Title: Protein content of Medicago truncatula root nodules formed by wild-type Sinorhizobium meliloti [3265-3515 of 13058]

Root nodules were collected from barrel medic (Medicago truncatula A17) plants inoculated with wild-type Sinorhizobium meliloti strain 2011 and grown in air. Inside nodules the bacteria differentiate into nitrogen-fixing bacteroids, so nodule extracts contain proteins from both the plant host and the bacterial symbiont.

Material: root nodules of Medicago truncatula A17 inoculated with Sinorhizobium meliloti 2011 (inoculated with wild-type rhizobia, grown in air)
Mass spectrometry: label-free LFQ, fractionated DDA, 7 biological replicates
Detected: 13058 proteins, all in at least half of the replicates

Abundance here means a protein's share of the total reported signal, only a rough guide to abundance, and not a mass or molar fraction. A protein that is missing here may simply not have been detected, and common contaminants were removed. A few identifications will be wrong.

A0A072VPX2 (Methylthioribose kinase) from Medicago truncatula; 60 ppm
11415945 (GRAS family transcription factor) [G7JUT6] from Medicago truncatula; 60 ppm
MTR_7g006260 (Isocitrate lyase and phosphorylmutase) [A2Q4X2] from Medicago truncatula; 60 ppm
11411402 (Pyruvate dehydrogenase E1 component subunit beta) [G7J483] from Medicago truncatula; 60 ppm
25493394 (Chlorophyll a-b binding protein, chloroplastic) [I3SIG9] from Medicago truncatula; 60 ppm
25495140 (Embryo defective 3012 protein) [A0A072UG84] from Medicago truncatula; 59 ppm
bcp (Putative bacterioferritin comigratory protein) from Sinorhizobium meliloti; 59 ppm
ID:35968118 (Putative aminopeptidase P) from Sinorhizobium meliloti; 59 ppm
ppx1 (Putative exopolyphosphatase) from Sinorhizobium meliloti; 59 ppm
MTR_7g114210 (Putative transport protein particle (TRAPP) component) [A2Q3F3] from Medicago truncatula; 59 ppm
25501005 (Peptidyl-prolyl cis-trans isomerase) [G7ZW00] from Medicago truncatula; 59 ppm
ID:35967763 (Transcription regulator AsnC family) from Sinorhizobium meliloti; 59 ppm
gpt (putative xanthine-guanine phosphoribosyltransferase) from Sinorhizobium meliloti; 59 ppm
11436419 (Putative STAR protein, homodimerization region) [G7KY84] from Medicago truncatula; 59 ppm
11427245 (LURP-one-like protein) [G7KW17] from Medicago truncatula; 59 ppm
11441385 (Glucosidase II beta subunit-like protein) [A0A072UM12] from Medicago truncatula; 59 ppm
11438405 (Ribonucleoside-diphosphate reductase) [G7LC83] from Medicago truncatula; 59 ppm
ID:35966279 (putative carboxymethylenebutenolidase) from Sinorhizobium meliloti; 59 ppm
G7IEZ9 (Chalcone-flavonone isomerase family protein) from Medicago truncatula; 59 ppm
ID:35968423 (hypothetical protein) from Sinorhizobium meliloti; 59 ppm
ID:35967840 (Putative (3R)-hydroxymyristoyl-[acyl carrier] dehydratase transmembrane protein) from Sinorhizobium meliloti; 59 ppm
A0A072TMX8 (Putative aminoacyltransferase, E1 ubiquitin-activating enzyme) from Medicago truncatula; 59 ppm
25489800 (Putative NADPH:quinone reductase) [A0A072VBF3] from Medicago truncatula; 59 ppm
25485754 (Selenoprotein O) [A0A072VRY6] from Medicago truncatula; 59 ppm
25480060 (Glutamine cyclotransferase) [A0A072TTV2] from Medicago truncatula; 59 ppm
G7KT01 (Importin-like protein) from Medicago truncatula; 59 ppm
11419485 (AAA ATPase; 26S proteasome subunit P45) [Q2HTA3] from Medicago truncatula; 59 ppm
MTR_0078s0190 (Glycosyltransferase) [A0A072TSC3] from Medicago truncatula; 59 ppm
11428411 (Caffeic acid O-methyltransferase) [G7K511] from Medicago truncatula; 59 ppm
25485126 (Aluminum induced protein with YGL and LRDR motif protein) [I3SPD1] from Medicago truncatula; 59 ppm
A0A072TN65 (Monogalactosyldiacylglycerol synthase) from Medicago truncatula; 59 ppm
25489935 (3-oxo-delta(4,5)-steroid 5-beta-reductase-like protein) [G8A2B2] from Medicago truncatula; 59 ppm
ftsY (Putative cell division protein) from Sinorhizobium meliloti; 59 ppm
zwf (Glucose-6-phosphate 1-dehydrogenase) from Sinorhizobium meliloti; 59 ppm
A0A072UES6 (Folylpolyglutamate synthase) from Medicago truncatula; 59 ppm
11412276 (Late embryogenesis abundant protein (LEA) family protein) [G7IDS7] from Medicago truncatula; 59 ppm
11426962 (Putative vacuolar protein sorting-associated protein) [G7JYP4] from Medicago truncatula; 59 ppm
11421286 (Alpha-mannosidase) [G7J3A3] from Medicago truncatula; 59 ppm
A0A072UV32 (ABC-type transport system protein) from Medicago truncatula; 59 ppm
ID:35968868 (Oxidoreductase) from Sinorhizobium meliloti; 59 ppm
25493699 (High-affinity nitrate transporter) [I3SMV0] from Medicago truncatula; 59 ppm
25494085 (Plastid developmental protein DAG) [A0A072UR55] from Medicago truncatula; 59 ppm
MTR_7g007290 (Uncharacterized protein) [A0A072TWH2] from Medicago truncatula; 59 ppm
bas1 (Terpene cyclase/mutase family member) [Q8GSL7] from Medicago truncatula; 59 ppm
ID:35973392 (hypothetical protein) from Sinorhizobium meliloti; 59 ppm
11435115 (Calcium-binding EF-hand protein) [G7I697] from Medicago truncatula; 59 ppm
11443463 (Uncharacterized protein) [G7JPN5] from Medicago truncatula; 59 ppm
25483117 (Inosine triphosphate pyrophosphatase) [B7FMR3] from Medicago truncatula; 59 ppm
folD2 (putative bifunctional protein : methylenetetrahydrofolate dehydrogenase,methenyltetrahydrofolate cyclohydrolase) from Sinorhizobium meliloti; 59 ppm
A0A072UEH7 (Beta-1,3-galactosyltransferase-like protein) from Medicago truncatula; 59 ppm
ID:35966753 (hypothetical protein) from Sinorhizobium meliloti; 59 ppm
lrp1 (putative leucine-responsive regulatory protein) from Sinorhizobium meliloti; 58 ppm
25502890 (Kinesin-like protein for actin based movement protein) [A0A072TRU7] from Medicago truncatula; 58 ppm
ID:35966289 (Hypothetical protein) from Sinorhizobium meliloti; 58 ppm
cfa2 (Cyclopropane-fatty-acyl synthase) from Sinorhizobium meliloti; 58 ppm
11446021 (Putative Rab-GTPase-TBC domain-containing protein) [G7IAX7] from Medicago truncatula; 58 ppm
11424480 (Calcium-binding EF hand protein, putative) [G7L1W8] from Medicago truncatula; 58 ppm
G7KW32 (Putative transcription factor WD40-like family) from Medicago truncatula; 58 ppm
11444832 (Calcium-dependent lipid-binding (CaLB domain) family protein) [G7J1I7] from Medicago truncatula; 58 ppm
A0A072UPC6 (Endoplasmic reticulum vesicle transporter) from Medicago truncatula; 58 ppm
11440669 (Nodule-specific Glycine Rich Peptide MtNodGRP2B) [Q8S2T9] from Medicago truncatula; 58 ppm
25499324 (Histidyl-tRNA synthetase) [A0A072U3T0] from Medicago truncatula; 58 ppm
25484245 (Adaptin ear-binding coat-associated protein 1) [A0A072VLL1] from Medicago truncatula; 58 ppm
25502132 (Calmodulin-domain kinase CDPK protein) [A0A072TVF6] from Medicago truncatula; 58 ppm
11422934 (Nuclear pore complex protein NUP1-like) [G7I308] from Medicago truncatula; 58 ppm
G7KFH4 (Brefeldin A-inhibited guanine nucleotide-exchange protein) from Medicago truncatula; 58 ppm
11409936 (Putative T-complex protein 1, beta subunit) [G7KRA6] from Medicago truncatula; 58 ppm
G7IWF0 (Putative DNA helicase) from Medicago truncatula; 58 ppm
11446921 (Eukaryotic translation initiation factor 2c, putative) [G7JIR3] from Medicago truncatula; 58 ppm
11419878 (Eukaryotic translation initiation factor 4G-like protein) [A0A072TWQ4] from Medicago truncatula; 58 ppm
11430168 (Homotetrameric cytidine deaminase) [G7KJU9] from Medicago truncatula; 58 ppm
G7J5P8 (NAD(P)H-hydrate epimerase) from Medicago truncatula; 58 ppm
25488904 (Putative peptidase S10, serine carboxypeptidase, alpha/Beta hydrolase) [A0A072UV98] from Medicago truncatula; 58 ppm
G7J6A3 (Polyadenylate-binding protein RBP47C) from Medicago truncatula; 58 ppm
25484078 (Lung seven transmembrane receptor family protein) [A0A072VJV6] from Medicago truncatula; 58 ppm
11426650 (Putative ribose-phosphate diphosphokinase) [G7K0V0] from Medicago truncatula; 58 ppm
25482554 (Microtubule-associated protein 70-1) [A0A072VGA0] from Medicago truncatula; 58 ppm
G7J5Y0 (Canopy-like protein) from Medicago truncatula; 58 ppm
25493623 (Esterase/lipase/thioesterase family protein) [A0A072UPA4] from Medicago truncatula; 58 ppm
25493205 (Putative PSP, proline-rich) [A0A072UP05] from Medicago truncatula; 58 ppm
idhA (Inositol 2-dehydrogenase) from Sinorhizobium meliloti; 58 ppm
25501072 (SUMO-activating enzyme subunit) [A0A072TPF5] from Medicago truncatula; 58 ppm
rimM (putative 16S rRNA processing protein) from Sinorhizobium meliloti; 58 ppm
MTR_2g450310 (Flavin-containing monooxygenase) [A0A072V8F1] from Medicago truncatula; 58 ppm
MTR_1g035040 (Transmembrane protein, putative) [G7IA25] from Medicago truncatula; 58 ppm
11412855 (Putative ATPase, AAA-type, core, AAA-type ATPase domain-containing protein) [G7KF10] from Medicago truncatula; 58 ppm
thrB (Putative homoserine kinase) from Sinorhizobium meliloti; 58 ppm
G7KW31 (ENTH/VHS/GAT family protein) from Medicago truncatula; 58 ppm
25490146 (Putative tryptophan--tRNA ligase) [A0A072V216] from Medicago truncatula; 57 ppm
11433436 (Charged multivesicular body protein) [B7FHV8] from Medicago truncatula; 57 ppm
11429143 (Aminopeptidase) [G7KXA9] from Medicago truncatula; 57 ppm
11425336 (LRR receptor-like kinase family protein) [G7K141] from Medicago truncatula; 57 ppm
11439103 (Heterogeneous nuclear ribonucleoprotein) [G7J263] from Medicago truncatula; 57 ppm
11421605 (Methyl-CpG-binding domain protein) [G7IPJ6] from Medicago truncatula; 57 ppm
ID:35935491 (hypothetical protein) from Sinorhizobium meliloti; 57 ppm
11440905 (UDP-glucose 6-dehydrogenase) [G7JHH3] from Medicago truncatula; 57 ppm
A2Q324 (Epoxide hydrolase) from Medicago truncatula; 57 ppm
Q2HVB5 (50S ribosomal protein L25, putative) from Medicago truncatula; 57 ppm
ID:35968381 (hypothetical protein) from Sinorhizobium meliloti; 57 ppm
aglG (Alpha-glucosides ABC transporter,permease component) from Sinorhizobium meliloti; 57 ppm
11443840 (Polygalacturonase-inhibiting protein, putative) [G7KVQ4] from Medicago truncatula; 57 ppm
25483481 (CDK5RAP3-like protein) [A0A072VJQ0] from Medicago truncatula; 57 ppm
11441978 (Nucleosome assembly protein) [Q2HVE3] from Medicago truncatula; 57 ppm
ID:35967761 (Oxidoreductase) from Sinorhizobium meliloti; 57 ppm
Q2HTI2 (1-aminocyclopropane-1-carboxylate oxidase) from Medicago truncatula; 57 ppm
11441678 (Calcium-dependent lipid-binding (CaLB domain) family protein) [G7JFF5] from Medicago truncatula; 57 ppm
G7I6S8 (L-allo-threonine aldolase-like protein) from Medicago truncatula; 57 ppm
sda (putative L-serine dehydratase) from Sinorhizobium meliloti; 57 ppm
11417930 (3-ketoacyl-CoA thiolase 2, peroxisomal-like protein) [G7JUJ9] from Medicago truncatula; 57 ppm
25500804 (1-aminocyclopropane-1-carboxylate oxidase-like protein) [A0A072TNJ4] from Medicago truncatula; 57 ppm
11440416 (D-arabinono-1,4-lactone oxidase-like protein) [G7K106] from Medicago truncatula; 57 ppm
MTR_8g069310 (Nodule Cysteine-Rich (NCR) secreted peptide) [G7LJB5] from Medicago truncatula; 57 ppm
11421464 (Dihydropyrimidinase) [G7KCW0] from Medicago truncatula; 57 ppm
ID:35968781 (hypothetical protein) from Sinorhizobium meliloti; 57 ppm
25487392 (Putative TRAPP II complex, TRAPPC10 protein) [A0A072VKX8] from Medicago truncatula; 57 ppm
11428825 (Transmembrane protein, putative) [G7JB45] from Medicago truncatula; 57 ppm, seen in 6 of 7
A0A072ULD6 (Putative nucleotide-binding alpha-beta plait domain, thiamine diphosphate-binding protein) from Medicago truncatula; 57 ppm
ID:35937398 (hypothetical protein) from Sinorhizobium meliloti; 57 ppm
11435287 (DnaJ domain-containing protein) [G7KSS7] from Medicago truncatula; 57 ppm
ID:35967446 (hypothetical protein) from Sinorhizobium meliloti; 57 ppm
MTR_1g102650 (Trafficking protein particle complex subunit-like protein) [A0A072VP19] from Medicago truncatula; 57 ppm
25499638 (Plant/F25P12-18 protein) [B7FGJ8] from Medicago truncatula; 57 ppm
11415328 (Putative major facilitator, sugar transporter, major facilitator superfamily) [G7J6G0] from Medicago truncatula; 57 ppm
25482853 (Putative intron-binding protein aquarius) [A0A072VS66] from Medicago truncatula; 56 ppm
ID:35968021 (hypothetical protein) from Sinorhizobium meliloti; 56 ppm
11413470 (Putative Root UVB sensitive family) [G7K2P8] from Medicago truncatula; 56 ppm
11436580 (DnaJ-class molecular chaperone) [G7LBN4] from Medicago truncatula; 56 ppm
ID:35935088 (Hypothetical protein) from Sinorhizobium meliloti; 56 ppm
G7IG78 (Transmembrane protein, putative) from Medicago truncatula; 56 ppm
25500534 (Phosphatidylcholine-sterol acyltransferase) [A0A072TNQ7] from Medicago truncatula; 56 ppm
serS (putative seryl-tRNA synthetase (serine--tRNA ligase)) from Sinorhizobium meliloti; 56 ppm
11426698 (Linker histone H1 and h5 family protein) [A2Q383] from Medicago truncatula; 56 ppm
11440234 (Nucleosome/chromatin assembly factor group protein) [G7JMD2] from Medicago truncatula; 56 ppm
25489027 (Long chain base biosynthesis protein 1a) [A0A072UVT1] from Medicago truncatula; 56 ppm
11443205 (NAD-dependent aldehyde dehydrogenase family protein) [G7JPU6] from Medicago truncatula; 56 ppm
25498652 (Laccase) [A0A072U0V9] from Medicago truncatula; 56 ppm
25491429 (Dirigent protein) [I3S4L6] from Medicago truncatula; 56 ppm
phbC (Poly-beta-hydroxybutyrate polymerase) from Sinorhizobium meliloti; 56 ppm
11419692 (Cysteine desulfurase-like protein) [G7K149] from Medicago truncatula; 56 ppm
rsiB1 (Anti-anti-sigma factor) from Sinorhizobium meliloti; 56 ppm
G7K802 (Putative Sec8 exocyst complex component specific domain-containing protein) from Medicago truncatula; 56 ppm
MTR_4g051270 (Ribulose bisphosphate carboxylase large chain domain protein) [G7JG19] from Medicago truncatula; 56 ppm
exoB (UDP glucose 4-epimerase) from Sinorhizobium meliloti; 56 ppm
ureA (Urease gamma subunit) from Sinorhizobium meliloti; 56 ppm
trmJ (Putative tRNA (cytidine/uridine-2-O)-methyltransferase) from Sinorhizobium meliloti; 56 ppm
25487162 (Ribokinase) [A0A072VK36] from Medicago truncatula; 56 ppm
smpB (SsrA-binding protein) from Sinorhizobium meliloti; 56 ppm, seen in 5 of 7
ID:35965937 (Putative polyphosphate kinase 2) from Sinorhizobium meliloti; 56 ppm
11435887 (Potassium efflux antiporter) [G7L3I8] from Medicago truncatula; 56 ppm
ID:35966070 (Hypothetical protein) from Sinorhizobium meliloti; 56 ppm
11436410 (Putative pyruvate decarboxylase) [G7JX01] from Medicago truncatula; 56 ppm
25484543 (Uncharacterized protein) [A0A072VXV9] from Medicago truncatula; 56 ppm
25484173 (Glutaredoxin C4) [I3S8X9] from Medicago truncatula; 56 ppm
G7JG37 (ATP-dependent Clp protease proteolytic subunit) from Medicago truncatula; 56 ppm
MTR_6g461650 (ATP-dependent Clp protease) [A0A072UA20] from Medicago truncatula; 56 ppm
11411828 (Beta-ureidopropionase-like protein) [G7JV36] from Medicago truncatula; 56 ppm
11407662 (Prefoldin subunit 3) [G7IMS6] from Medicago truncatula; 56 ppm
25484695 (Putative RNA-polymerase II-associated protein) [A0A072VMN4] from Medicago truncatula; 56 ppm
ID:35966859 (Transcription regulator MerR family) from Sinorhizobium meliloti; 56 ppm
25498271 (Acyl-[acyl-carrier-protein] hydrolase) [A0A072TYW9] from Medicago truncatula; 56 ppm
ID:35966311 (putative ferredoxin reductase) from Sinorhizobium meliloti; 56 ppm
11431303 (Epoxide hydrolase) [G7KXM0] from Medicago truncatula; 56 ppm
11445165 (Serine/threonine-protein phosphatase 2A activator) [G7JIF2] from Medicago truncatula; 56 ppm
25489149 (RNA recognition motif) [A0A072V7D1] from Medicago truncatula; 56 ppm
ID:35966800 (hypothetical protein) from Sinorhizobium meliloti; 56 ppm
betC (Choline sulfatase) from Sinorhizobium meliloti; 56 ppm
11427295 (Plastocyanin-like domain protein) [G7I883] from Medicago truncatula; 56 ppm
25501393 (Carnitine/acylcarnitine carrier-like protein) [A0A072TS91] from Medicago truncatula; 56 ppm
11425834 (Pleckstrin-like (PH) domain protein) [G7K3B9] from Medicago truncatula; 56 ppm
bfr (putative bacterioferritin (Bfr) (cytochrome B-1) (cytochrome B-557) protein) from Sinorhizobium meliloti; 56 ppm
11427003 (Putative nucleotide-binding alpha-beta plait domain-containing protein) [G7J8U4] from Medicago truncatula; 56 ppm
11419210 (Plant-specific B3-DNA-binding domain protein) [G7I576] from Medicago truncatula; 56 ppm
G7L794 (Fasciclin domain protein) from Medicago truncatula; 56 ppm, seen in 6 of 7
11436326 (NEDD8-activating enzyme E1 catalytic subunit) [G7JHZ9] from Medicago truncatula; 56 ppm
11413192 (Putative transcription factor C2H2 family) [G7IET7] from Medicago truncatula; 56 ppm
11408686 (Putative anthocyanidin 3-O-glucoside 2-O-glucosyltransferase) [G7IJQ2] from Medicago truncatula; 55 ppm
11446816 (Glycoside hydrolase, family 19) [A2Q575] from Medicago truncatula; 55 ppm
G7JTH4 (Caffeic acid O-methyltransferase) from Medicago truncatula; 55 ppm
11430135 (Palmitoyl protein thioesterase family protein) [G7JXE9] from Medicago truncatula; 55 ppm
11413905 (Calreticulin) [G7JEV8] from Medicago truncatula; 55 ppm
11426473 (Putative prolyl oligopeptidase) [G7KGD8] from Medicago truncatula; 55 ppm
gcvH (putative glycine cleavage system H) from Sinorhizobium meliloti; 55 ppm
25483690 (DNA-directed RNA polymerase I, II) [I3SRI9] from Medicago truncatula; 55 ppm
pyrF (putative orotidine 5-phosphate decarboxylase) from Sinorhizobium meliloti; 55 ppm
G7JFN7 (30S ribosomal protein S15) from Medicago truncatula; 55 ppm
ID:35965734 (Putative [acyl-carrier-protein] reductase) from Sinorhizobium meliloti; 55 ppm
A0A072TRL3 (Amine oxidase) from Medicago truncatula; 55 ppm
11427348 (Protein KAKU4) [G7JCC8] from Medicago truncatula; 55 ppm
11417477 (DNA-directed RNA polymerase subunit) [Q2HU21] from Medicago truncatula; 55 ppm
G7K6N6 (Putative nucleotide-binding alpha-beta plait domain-containing protein) from Medicago truncatula; 55 ppm
11412003 (Putative vesicle-associated membrane-protein-associated protein) [G7JIX5] from Medicago truncatula; 55 ppm
11412267 (Heme-binding protein) [G7ICW3] from Medicago truncatula; 55 ppm
11436663 (Multidrug resistance protein ABC transporter family protein) [G7K4H3] from Medicago truncatula; 55 ppm
11444212 (Putative Cell division control protein) [B7FK10] from Medicago truncatula; 55 ppm
11437134 (Clathrin-adaptor medium chain AP-2) [G7KBJ9] from Medicago truncatula; 55 ppm
11444713 (Plant/MOJ9-14 protein) [G7LHI4] from Medicago truncatula; 55 ppm
25502673 (Indole-3-acetic acid-amido synthetase) [A0A072TQB1] from Medicago truncatula; 55 ppm
25484475 (ADP-ribosylation factor-like protein A1D) [I3SWQ0] from Medicago truncatula; 55 ppm
11414699 (Putative bifunctional TENA-E protein) [G7JMU3] from Medicago truncatula; 55 ppm
11442261 (Receptor-like serine/threonine-protein kinase) [G7JB13] from Medicago truncatula; 55 ppm
A0A072V3H1 (Myosin family XI heavy chain) from Medicago truncatula; 55 ppm
11436719 (ER membrane protein complex subunit-like protein, putative) [G7KRL1] from Medicago truncatula; 55 ppm
11408680 (Glutathione S-transferase, amino-terminal domain protein) [G7LDS9] from Medicago truncatula; 55 ppm
MTR_7g068630 (Pre-mRNA splicing factor-like protein) [A0A072U147] from Medicago truncatula; 55 ppm
25489280 (DegP protease-like protein) [A0A072UXY7] from Medicago truncatula; 55 ppm
ID:35934700 (Putative transcriptional regulator) from Sinorhizobium meliloti; 55 ppm
ID:35967414 (Putative acetyltransferase) from Sinorhizobium meliloti; 55 ppm
25495088 (SnRK1-interacting protein, putative) [A0A072U5U9] from Medicago truncatula; 55 ppm
25495527 (Putative hydro-lyase) [A0A072U669] from Medicago truncatula; 55 ppm
11439431 (Haloacid dehalogenase-like hydrolase) [G7JYQ1] from Medicago truncatula; 55 ppm
ID:35968723 (Putative adenosylcobalamin biosynthesis protein) from Sinorhizobium meliloti; 55 ppm
11434177 (Putative CBS domain, immunoglobulin E-set) [G7KYM2] from Medicago truncatula; 55 ppm
25501876 (tRNA (Cytosine(34)-C(5))-methyltransferase-like protein) [A0A072TUE4] from Medicago truncatula; 55 ppm
25492424 (Arsenical pump-driving ATPase-like protein) [A0A072UVY6] from Medicago truncatula; 55 ppm
ID:35966989 (Aminotransferase) from Sinorhizobium meliloti; 55 ppm
G7INW0 (Calmodulin-binding transcription activator 1) from Medicago truncatula; 55 ppm
11412111 (Endoglucanase) [Q2HSS5] from Medicago truncatula; 55 ppm
ID:35968287 (hypothetical protein) from Sinorhizobium meliloti; 55 ppm
ID:35936505 (Putative NG,NG-dimethylarginine dimethylaminohydrolase (dimethylargininase)) from Sinorhizobium meliloti; 55 ppm
ID:35966752 (hypothetical protein) from Sinorhizobium meliloti; 55 ppm
25482166 (Ornithine carbamoyltransferase) [A0A072VEY9] from Medicago truncatula; 55 ppm
11437911 (Serine/threonine-protein kinase TOR) [G7K0Z4] from Medicago truncatula; 54 ppm
11405396 (Alpha/beta hydrolase family protein) [G7I399] from Medicago truncatula; 54 ppm
MTR_3g073590 (Electron carrier/protein disulfide oxidoreductase) [A0A072V9P2] from Medicago truncatula; 54 ppm
ID:35918931 (Hypothetical protein) from Sinorhizobium meliloti; 54 ppm
11427675 (Starch synthase, chloroplastic/amyloplastic) [G7KKU7] from Medicago truncatula; 54 ppm
ID:35965748 (Nucleoside-triphosphatase) from Sinorhizobium meliloti; 54 ppm
rhlE1 (Putative ATP-dependent RNA helicase) from Sinorhizobium meliloti; 54 ppm
MAT3 (Anthocyanin 5-aromatic acyltransferase) [B4Y0U1] from Medicago truncatula; 54 ppm
11445793 (Monoglyceride lipase-like protein) [G7JTB1] from Medicago truncatula; 54 ppm
11432730 (Putative nucleotide-binding alpha-beta plait domain-containing protein) [G7J9M2] from Medicago truncatula; 54 ppm
argI1 (putative arginase) from Sinorhizobium meliloti; 54 ppm
MTR_7g073680 (Thioredoxin) [D8L5E3] from Medicago truncatula; 54 ppm
11421923 (Dihydroorotate dehydrogenase (quinone), mitochondrial) [G7IEA3] from Medicago truncatula; 54 ppm
11429886 (Nuclear pore complex Nup205-like protein) [G7L0K5] from Medicago truncatula; 54 ppm
G7L5Y6 (Putative RAB6-interacting golgin) from Medicago truncatula; 54 ppm
ID:35966250 (putative amino acid dehydrogenase) from Sinorhizobium meliloti; 54 ppm
25482361 (ATP-dependent zinc metalloprotease FTSH protein) [A0A072VFQ6] from Medicago truncatula; 54 ppm
G7K8A8 (Putative tetratricopeptide repeat protein) from Medicago truncatula; 54 ppm
25492378 (Putative Snf7 family protein) [I3S694] from Medicago truncatula; 54 ppm
25497889 (2-isopropylmalate synthase) [A0A072TXD3] from Medicago truncatula; 54 ppm
25483673 (MD-like lipid recognition domain protein/ML domain protein) [A0A072VUX7] from Medicago truncatula; 54 ppm
fad (Putative outer membrane protein) from Sinorhizobium meliloti; 54 ppm
11446232 (Eukaryotic translation initiation factor 2A) [G7JNL0] from Medicago truncatula; 54 ppm
MTR_4g080140 (Aspartate aminotransferase) [G7JCN3] from Medicago truncatula; 54 ppm
11424555 (AKIN beta1) [Q7XYX8] from Medicago truncatula; 54 ppm
hisE (putative phosphoribosyl-ATP pyrophosphatase) from Sinorhizobium meliloti; 54 ppm
11446423 (Heat shock protein 70 (HSP70)-interacting protein, putative) [G7JKF9] from Medicago truncatula; 54 ppm
ID:35967420 (hypothetical protein) from Sinorhizobium meliloti; 54 ppm
11426534 (Brassinosteroid insensitive 1-associated receptor kinase) [G7L6L4] from Medicago truncatula; 54 ppm
G7IDQ8 (Transport complex protein) from Medicago truncatula; 54 ppm